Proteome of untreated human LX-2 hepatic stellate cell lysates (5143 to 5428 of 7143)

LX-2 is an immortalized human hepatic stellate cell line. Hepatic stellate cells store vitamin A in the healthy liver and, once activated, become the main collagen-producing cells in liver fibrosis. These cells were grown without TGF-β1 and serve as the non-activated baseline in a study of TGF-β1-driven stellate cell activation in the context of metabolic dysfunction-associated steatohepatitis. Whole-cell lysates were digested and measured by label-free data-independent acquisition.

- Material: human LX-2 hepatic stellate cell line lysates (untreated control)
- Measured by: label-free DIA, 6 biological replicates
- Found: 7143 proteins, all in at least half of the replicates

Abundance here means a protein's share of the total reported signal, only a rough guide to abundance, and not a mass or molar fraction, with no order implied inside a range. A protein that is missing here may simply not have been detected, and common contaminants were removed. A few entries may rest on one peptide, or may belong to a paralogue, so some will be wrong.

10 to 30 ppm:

| symbol | accession | name |
| --- | --- | --- |
| ABCB10 | Q9NRK6 | ATP-binding cassette sub-family B member 10, mitochondrial |
| ACSF3 | Q4G176 | Malonate--CoA ligase ACSF3, mitochondrial |
| ACSL1 | P33121 | Long-chain-fatty-acid--CoA ligase 1 |
| ADGRG6 | Q86SQ4 | Adhesion G-protein coupled receptor G6 |
| AKAP8 | O43823 | A-kinase anchor protein 8 |
| ALDH1A3 | P47895 | Retinaldehyde dehydrogenase 3 |
| ALG11 | Q2TAA5 | GDP-Man:Man(3)GlcNAc(2)-PP-Dol alpha-1,2-mannosyltransferase |
| ALG8 | Q9BVK2 | Dolichyl pyrophosphate Glc1Man9GlcNAc2 alpha-1,3-glucosyltransferase |
| ANAPC2 | Q9UJX6 | Anaphase-promoting complex subunit 2 |
| ANKRD17 | O75179 | Ankyrin repeat domain-containing protein 17 |
| APBB1 | O00213 | Amyloid beta precursor protein binding family B member 1 |
| APLP2 | Q06481 | Amyloid beta precursor like protein 2 |
| APOBR | Q0VD83 | Apolipoprotein B receptor |
| ARAP3 | Q8WWN8 | Arf-GAP with Rho-GAP domain, ANK repeat and PH domain-containing protein 3 |
| ARHGEF11 | O15085 | Rho guanine nucleotide exchange factor 11 |
| ARMC7 | Q9H6L4 | Armadillo repeat-containing protein 7 |
| ARMH3 | Q5T2E6 | Armadillo-like helical domain-containing protein 3 |
| ARR3 | P36575 | Arrestin-C |
| ASAP2 | O43150 | Arf-GAP with SH3 domain, ANK repeat and PH domain-containing protein 2 |
| ATAT1 | Q5SQI0 | Alpha-tubulin N-acetyltransferase 1 |
| ATG101 | Q9BSB4 | Autophagy-related protein 101 |
| ATG14 | Q6ZNE5 | Beclin 1-associated autophagy-related key regulator |
| B4GAT1 | O43505 | Beta-1,4-glucuronyltransferase 1 |
| BAG4 | O95429 | BAG family molecular chaperone regulator 4 |
| BIRC2 | Q13490 | Baculoviral IAP repeat-containing protein 2 |
| BLTP2 | Q14667 | Bridge-like lipid transfer protein family member 2 |
| BMP1 | P13497 | Bone morphogenetic protein 1 |
| BOD1 | Q96IK1 | Biorientation of chromosomes in cell division protein 1 |
| BOP1 | Q14137 | Ribosome biogenesis protein BOP1 |
| BRAT1 | Q6PJG6 | Integrator complex assembly factor BRAT1 |
| CACTIN | Q8WUQ7 | Splicing factor Cactin |
| CARMIL1 | Q5VZK9 | F-actin-uncapping protein LRRC16A |
| CCDC51 | Q96ER9 | Mitochondrial potassium channel |
| CDA | P32320 | Cytidine deaminase |
| CDAN1 | Q8IWY9 | Codanin-1 |
| CDC25C | P30307 | M-phase inducer phosphatase 3 |
| CDC42SE2 | Q9NRR3 | CDC42 small effector protein 2 |
| CDK14 | O94921 | Cyclin-dependent kinase 14 |
| CDK19 | Q9BWU1 | Cyclin-dependent kinase 19 |
| CENPK | Q9BS16 | Centromere protein K |
| CEP112 | Q8N8E3 | Centrosomal protein of 112 kDa |
| CERS5 | Q8N5B7 | Ceramide synthase 5 |
| CETN3 | O15182 | Centrin-3 |
| CFAP298 | P57076 | Cilia- and flagella-associated protein 298 |
| CHEK2 | O96017 | Serine/threonine-protein kinase Chk2 |
| CHKA | P35790 | Choline kinase alpha |
| CIAO3 | Q9H6Q4 | Cytosolic iron-sulfur assembly component 3 |
| CKMT1A | P12532 | Creatine kinase U-type, mitochondrial |
| CLASRP | Q8N2M8 | CLK4-associating serine/arginine rich protein |
| CMC2 | Q9NRP2 | COX assembly mitochondrial protein 2 homolog |
| CNOT4 | O95628 | CCR4-NOT transcription complex subunit 4 |
| COL5A1 | P20908 | Collagen alpha-1(V) chain |
| COL7A1 | Q02388 | Collagen alpha-1(VII) chain |
| CRBN | Q96SW2 | Protein cereblon |
| CSNK1G3 | Q9Y6M4 | Casein kinase I isoform gamma-3 |
| CTNNBIP1 | Q9NSA3 | Beta-catenin-interacting protein 1 |
| CTU2 | Q2VPK5 | Cytoplasmic tRNA 2-thiolation protein 2 |
| CYB561D2 | O14569 | Transmembrane reductase CYB561D2 |
| CYBA | P13498 | Cytochrome b-245 light chain |
| DDX49 | Q9Y6V7 | Probable ATP-dependent RNA helicase DDX49 |
| DGUOK | Q16854 | Deoxyguanosine kinase, mitochondrial |
| DICER1 | Q9UPY3 | Endoribonuclease Dicer |
| DIP2A | Q14689 | Disco-interacting protein 2 homolog A |
| DMXL2 | Q8TDJ6 | DmX-like protein 2 |
| DNAJC10 | Q8IXB1 | DnaJ homolog subfamily C member 10 |
| DPCD | Q9BVM2 | Protein DPCD |
| DPP8 | Q6V1X1 | Dipeptidyl peptidase 8 |
| DROSHA | Q9NRR4 | Ribonuclease 3 |
| DYRK1A | Q13627 | Dual specificity tyrosine-phosphorylation-regulated kinase 1A |
| EHMT1 | Q9H9B1 | Histone-lysine N-methyltransferase EHMT1 |
| EHMT2 | Q96KQ7 | Histone-lysine N-methyltransferase EHMT2 |
| EI24 | O14681 | Etoposide-induced protein 2.4 homolog |
| EIF1B | O60739 | Eukaryotic translation initiation factor 1b |
| ELK3 | P41970 | ETS domain-containing protein Elk-3 |
| ELP5 | Q8TE02 | Elongator complex protein 5 |
| ENDOG | Q14249 | Endonuclease G, mitochondrial |
| EPB41 | P11171 | Protein 4.1 |
| EPHB2 | P29323 | Ephrin type-B receptor 2 |
| ERVK3-1 | B3KNS4 | Endogenous retrovirus group K3 member 1 |
| ESCO2 | Q56NI9 | N-acetyltransferase ESCO2 |
| EZH2 | Q15910 | Histone-lysine N-methyltransferase EZH2 |
| FASTKD5 | Q7L8L6 | FAST kinase domain-containing protein 5, mitochondrial |
| FBN1 | P35555 | Fibrillin-1 |
| FCHSD1 | Q86WN1 | F-BAR and double SH3 domains protein 1 |
| FOXP1 | Q9H334 | Forkhead box protein P1 |
| FRG1 | Q14331 | Protein FRG1 |
| FZD7 | O75084 | Frizzled-7 |
| GALNS | P34059 | N-acetylgalactosamine-6-sulfatase |
| GALNT16 | Q8N428 | Polypeptide N-acetylgalactosaminyltransferase 16 |
| GALNT6 | Q8NCL4 | Polypeptide N-acetylgalactosaminyltransferase 6 |
| GAS2L1 | Q99501 | GAS2-like protein 1 |
| GBP4 | Q96PP9 | Guanylate-binding protein 4 |
| GDE1 | Q9NZC3 | Glycerophosphodiester phosphodiesterase 1 |
| GEM | P55040 | GTP-binding protein GEM |
| GLIPR1 | P48060 | Glioma pathogenesis-related protein 1 |
| GLMP | Q8WWB7 | Glycosylated lysosomal membrane protein |
| GMEB1 | Q9Y692 | Glucocorticoid modulatory element-binding protein 1 |
| GNA12 | Q03113 | Guanine nucleotide-binding protein subunit alpha-12 |
| GNPAT | O15228 | Dihydroxyacetone phosphate acyltransferase |
| GNPTG | Q9UJJ9 | N-acetylglucosamine-1-phosphotransferase subunit gamma |
| GPATCH2 | Q9NW75 | G patch domain-containing protein 2 |
| GPN2 | Q9H9Y4 | GPN-loop GTPase 2 |
| GPRASP2 | Q96D09 | G-protein coupled receptor-associated sorting protein 2 |
| HAUS3 | Q68CZ6 | HAUS augmin-like complex subunit 3 |
| HAUS8 | Q9BT25 | HAUS augmin-like complex subunit 8 |
| HDHD3 | Q9BSH5 | Haloacid dehalogenase-like hydrolase domain-containing protein 3 |
| HJURP | Q8NCD3 | Holliday junction recognition protein |
| HMGN5 | P82970 | High mobility group nucleosome-binding domain-containing protein 5 |
| HOXB4 | P17483 | Homeobox protein Hox-B4 |
| HSCB | Q8IWL3 | Iron-sulfur cluster co-chaperone protein HscB |
| HSDL1 | Q3SXM5 | Inactive hydroxysteroid dehydrogenase-like protein 1 |
| HTRA1 | Q92743 | Serine protease HTRA1 |
| HYCC1 | Q9BYI3 | Hyccin |
| IBA57 | Q5T440 | Iron-sulfur cluster assembly factor IBA57, mitochondrial |
| IFIT2 | P09913 | Interferon-induced protein with tetratricopeptide repeats 2 |
| IFT22 | Q9H7X7 | Intraflagellar transport protein 22 homolog |
| INPP4A | Q96PE3 | Inositol polyphosphate-4-phosphatase type I A |
| INTS1 | Q8N201 | Integrator complex subunit 1 |
| INTS9 | Q9NV88 | Integrator complex subunit 9 |
| ITPRIP | Q8IWB1 | Inositol 1,4,5-trisphosphate receptor-interacting protein |
| KAT7 | O95251 | Histone acetyltransferase KAT7 |
| KCTD7 | Q96MP8 | BTB/POZ domain-containing protein KCTD7 |
| KIFAP3 | Q92845 | Kinesin-associated protein 3 |
| KLHL11 | Q9NVR0 | Kelch-like protein 11 |
| KMT2A | Q03164 | Histone-lysine N-methyltransferase 2A |
| KRR1 | Q13601 | KRR1 small subunit processome component homolog |
| KXD1 | Q9BQD3 | KxDL motif-containing protein 1 |
| LAMA4 | Q16363 | Laminin subunit alpha-4 |
| LDLRAP1 | Q5SW96 | Low density lipoprotein receptor adapter protein 1 |
| LDOC1 | O95751 | Protein LDOC1 |
| LIMS2 | Q7Z4I7 | LIM and senescent cell antigen-like-containing domain protein 2 |
| LMO7 | Q8WWI1 | LIM domain only protein 7 |
| LTBP4 | Q8N2S1 | Latent-transforming growth factor beta-binding protein 4 |
| LYN | P07948 | Tyrosine-protein kinase Lyn |
| MAP3K11 | Q16584 | Mitogen-activated protein kinase kinase kinase 11 |
| MAP3K7CL | P57077 | MAP3K7 C-terminal-like protein |
| MASTL | Q96GX5 | Serine/threonine-protein kinase greatwall |
| MCM8 | Q9UJA3 | DNA helicase MCM8 |
| MED10 | Q9BTT4 | Mediator of RNA polymerase II transcription subunit 10 |
| MED19 | A0JLT2 | Mediator of RNA polymerase II transcription subunit 19 |
| MED31 | Q9Y3C7 | Mediator of RNA polymerase II transcription subunit 31 |
| MEGF8 | Q7Z7M0 | Multiple epidermal growth factor-like domains protein 8 |
| MEIS1 | O00470 | Homeobox protein Meis1 |
| MELTF | P08582 | Melanotransferrin |
| MEN1 | O00255 | Menin |
| METTL15 | A6NJ78 | 12S rRNA N(4)-cytidine methyltransferase METTL15 |
| MFSD6 | Q6ZSS7 | Major facilitator superfamily domain-containing protein 6 |
| MIA2 | Q96PC5 | Melanoma inhibitory activity protein 2 |
| MICU2 | Q8IYU8 | Calcium uptake protein 2, mitochondrial |
| MINDY3 | Q9H8M7 | Ubiquitin carboxyl-terminal hydrolase MINDY-3 |
| MRPS18C | Q9Y3D5 | Small ribosomal subunit protein bS18m |
| MSRB3 | Q8IXL7 | Methionine-R-sulfoxide reductase B3 |
| MT-ND1 | P03886 | NADH-ubiquinone oxidoreductase chain 1 |
| MTHFR | P42898 | Methylenetetrahydrofolate reductase (NADPH) |
| MTPAP | Q9NVV4 | Poly(A) RNA polymerase, mitochondrial |
| MTR | Q99707 | Methionine synthase |
| MYO5A | Q9Y4I1 | Unconventional myosin-Va |
| NAP1L5 | Q96NT1 | Nucleosome assembly protein 1-like 5 |
| NAV1 | Q8NEY1 | Neuron navigator 1 |
| NDUFAF8 | A1L188 | NADH dehydrogenase [ubiquinone] 1 alpha subcomplex assembly factor 8 |
| NDUFB2 | O95178 | NADH dehydrogenase [ubiquinone] 1 beta subcomplex subunit 2, mitochondrial |
| NECTIN1 | Q15223 | Nectin-1 |
| NF2 | P35240 | Merlin |
| NFASC | O94856 | Neurofascin |
| NFIX | Q14938 | Nuclear factor 1 X-type |
| NHP2 | Q9NX24 | H/ACA ribonucleoprotein complex subunit 2 |
| NIFK | Q9BYG3 | MKI67 FHA domain-interacting nucleolar phosphoprotein |
| NIP7 | Q9Y221 | 60S ribosome subunit biogenesis protein NIP7 homolog |
| NISCH | Q9Y2I1 | Nischarin |
| NOC4L | Q9BVI4 | Nucleolar complex protein 4 homolog |
| NRBP2 | Q9NSY0 | Nuclear receptor-binding protein 2 |
| NSL1 | Q96IY1 | Kinetochore-associated protein NSL1 homolog |
| NXT1 | Q9UKK6 | NTF2-related export protein 1 |
| ODR4 | Q5SWX8 | Protein odr-4 homolog |
| PAN3 | Q58A45 | PAN2-PAN3 deadenylation complex subunit PAN3 |
| PARL | Q9H300 | Presenilin-associated rhomboid-like protein, mitochondrial |
| PCARE | A6NGG8 | Photoreceptor cilium actin regulator |
| PCOLCE | Q15113 | Procollagen C-endopeptidase enhancer 1 |
| PDCD2L | Q9BRP1 | Programmed cell death protein 2-like |
| PHF3 | Q92576 | PHD finger protein 3 |
| PHLDA2 | Q53GA4 | Pleckstrin homology-like domain family A member 2 |
| PIK3CD | O00329 | Phosphatidylinositol 4,5-bisphosphate 3-kinase catalytic subunit delta isoform |
| PLCH1 | Q4KWH8 | 1-phosphatidylinositol 4,5-bisphosphate phosphodiesterase eta-1 |
| PLEKHF2 | Q9H8W4 | Pleckstrin homology domain-containing family F member 2 |
| PLGRKT | Q9HBL7 | Plasminogen receptor (KT) |
| PODN | Q7Z5L7 | Podocan |
| POLR2D | O15514 | DNA-directed RNA polymerase II subunit RPB4 |
| POLR2F | P61218 | DNA-directed RNA polymerases I, II, and III subunit RPABC2 |
| POLR2J | P52435 | DNA-directed RNA polymerase II subunit RPB11-a |
| POP7 | O75817 | Ribonuclease P protein subunit p20 |
| PPCDC | Q96CD2 | Phosphopantothenoylcysteine decarboxylase |
| PRMT9 | Q6P2P2 | Protein arginine N-methyltransferase 9 |
| PRUNE1 | Q86TP1 | Exopolyphosphatase PRUNE1 |
| PTPRE | P23469 | Receptor-type tyrosine-protein phosphatase epsilon |
| PTRH1 | Q86Y79 | Peptidyl-tRNA hydrolase |
| PYGO2 | Q9BRQ0 | Pygopus homolog 2 |
| RAB11FIP1 | Q6WKZ4 | Rab11 family-interacting protein 1 |
| RAB41 | Q5JT25 | Ras-related protein Rab-41 |
| RAB43 | Q86YS6 | Ras-related protein Rab-43 |
| RABEPK | Q7Z6M1 | Rab9 effector protein with kelch motifs |
| RABGGTA | Q92696 | Geranylgeranyl transferase type-2 subunit alpha |
| RAD18 | Q9NS91 | E3 ubiquitin-protein ligase RAD18 |
| RAD9A | Q99638 | Cell cycle checkpoint control protein RAD9A |
| RANBP10 | Q6VN20 | Ran-binding protein 10 |
| RASAL2 | Q9UJF2 | Ras GTPase-activating protein nGAP |
| RCCD1 | A6NED2 | RCC1 domain-containing protein 1 |
| RETREG2 | Q8NC44 | Reticulophagy regulator 2 |
| RGMB | Q6NW40 | Repulsive guidance molecule B |
| RGPD3/RGPD4 | A6NKT7 | RanBP2-like and GRIP domain-containing protein 3 |
| RIOX1 | Q9H6W3 | Ribosomal oxygenase 1 |
| RNF11 | Q9Y3C5 | RING finger protein 11 |
| RPAP1 | Q9BWH6 | RNA polymerase II-associated protein 1 |
| RPP38 | P78345 | Ribonuclease P protein subunit p38 |
| S100A8 | P05109 | Protein S100-A8 |
| S1PR3 | Q99500 | Sphingosine 1-phosphate receptor 3 |
| SAT2 | Q96F10 | Thialysine N-epsilon-acetyltransferase |
| SCOC | Q9UIL1 | Short coiled-coil protein |
| SDR39U1 | Q9NRG7 | Epimerase family protein SDR39U1 |
| SELENOO | Q9BVL4 | Protein adenylyltransferase SelO, mitochondrial |
| SFT2D3 | Q587I9 | Vesicle transport protein SFT2C |
| SH3BP2 | P78314 | SH3 domain-binding protein 2 |
| SH3PXD2A | Q5TCZ1 | SH3 and PX domain-containing protein 2A |
| SIRT1 | Q96EB6 | NAD-dependent protein deacetylase sirtuin-1 |
| SLC19A1 | P41440 | Reduced folate transporter |
| SLC25A17 | O43808 | Peroxisomal membrane protein PMP34 |
| SLC26A6 | Q9BXS9 | Solute carrier family 26 member 6 |
| SLC30A6 | Q6NXT4 | Zinc transporter 6 |
| SLC35A1 | P78382 | CMP-sialic acid transporter |
| SLC38A1 | Q9H2H9 | Sodium-coupled neutral amino acid symporter 1 |
| SLC4A7 | Q9Y6M7 | Sodium bicarbonate cotransporter 3 |
| SLIT1 | O75093 | Slit homolog 1 protein |
| SMIM12 | Q96EX1 | Small integral membrane protein 12 |
| SNX18 | Q96RF0 | Sorting nexin-18 |
| SNX24 | Q9Y343 | Sorting nexin-24 |
| SNX7 | Q9UNH6 | Sorting nexin-7 |
| SPAST | Q9UBP0 | Spastin |
| SPIRE1 | Q08AE8 | Protein spire homolog 1 |
| SPNS1 | Q9H2V7 | Protein spinster homolog 1 |
| SRBD1 | Q8N5C6 | S1 RNA-binding domain-containing protein 1 |
| SSBP3 | Q9BWW4 | Single-stranded DNA-binding protein 3 |
| STIM2 | Q9P246 | Stromal interaction molecule 2 |
| STX17 | P56962 | Syntaxin-17 |
| STX1B | P61266 | Syntaxin-1B |
| STXBP6 | Q8NFX7 | Syntaxin-binding protein 6 |
| SYNC | Q9H7C4 | Syncoilin |
| TAF10 | Q12962 | Transcription initiation factor TFIID subunit 10 |
| TAPT1 | Q6NXT6 | Transmembrane anterior posterior transformation protein 1 homolog |
| TBC1D22B | Q9NU19 | TBC1 domain family member 22B |
| TBL1X | O60907 | F-box-like/WD repeat-containing protein TBL1X |
| TBL3 | Q12788 | Transducin beta-like protein 3 |
| TBPL1 | P62380 | TATA box-binding protein-like 1 |
| TERF2IP | Q9NYB0 | Telomeric repeat-binding factor 2-interacting protein 1 |
| TES | Q9UGI8 | Testin |
| TFDP3 | Q5H9I0 | Transcription factor Dp family member 3 |
| TGFBR1 | P36897 | TGF-beta receptor type-1 |
| TIMMDC1 | Q9NPL8 | Complex I assembly factor TIMMDC1, mitochondrial |
| TLK2 | Q86UE8 | Serine/threonine-protein kinase tousled-like 2 |
| TMED8 | Q6PL24 | Protein TMED8 |
| TMEM132A | Q24JP5 | Transmembrane protein 132A |
| TMEM35B | Q8NCS4 | Transmembrane protein 35B |
| TMEM41A | Q96HV5 | Transmembrane protein 41A |
| TMEM51 | Q9NW97 | Transmembrane protein 51 |
| TOR3A | Q9H497 | Torsin-3A |
| TPST1 | O60507 | Protein-tyrosine sulfotransferase 1 |
| TRAF1 | Q13077 | TNF receptor-associated factor 1 |
| TRAPPC13 | A5PLN9 | Trafficking protein particle complex subunit 13 |
| TRIM24 | O15164 | Transcription intermediary factor 1-alpha |
| TRIM38 | O00635 | E3 ubiquitin-protein ligase TRIM38 |
| TSC22D3 | Q99576 | TSC22 domain family protein 3 |
| TTC12 | Q9H892 | Tetratricopeptide repeat protein 12 |
| TTC39C | Q8N584 | Tetratricopeptide repeat protein 39C |
| TYK2 | P29597 | Non-receptor tyrosine-protein kinase TYK2 |
| UNC119 | Q13432 | Protein unc-119 homolog A |
| UQCR10 | Q9UDW1 | Cytochrome b-c1 complex subunit 9 |
| USP1 | O94782 | Ubiquitin carboxyl-terminal hydrolase 1 |
| USP34 | Q70CQ2 | Ubiquitin carboxyl-terminal hydrolase 34 |
| UXT | Q9UBK9 | Protein UXT |
| VPS41 | P49754 | Vacuolar protein sorting-associated protein 41 homolog |
| WAC | Q9BTA9 | WW domain-containing adapter protein with coiled-coil |
| WDCP | Q9H6R7 | WD repeat and coiled-coil-containing protein |
| WDR12 | Q9GZL7 | Ribosome biogenesis protein WDR12 |
| WDR43 | Q15061 | WD repeat-containing protein 43 |
| WTAP | Q15007 | Pre-mRNA-splicing regulator WTAP |
| ZNF330 | Q9Y3S2 | Zinc finger protein 330 |
| ZNG1B/ZNG1A | Q8IUF1 | Zinc-regulated GTPase metalloprotein activator 1B |
| ZSWIM8 | A7E2V4 | Zinc finger SWIM domain-containing protein 8 |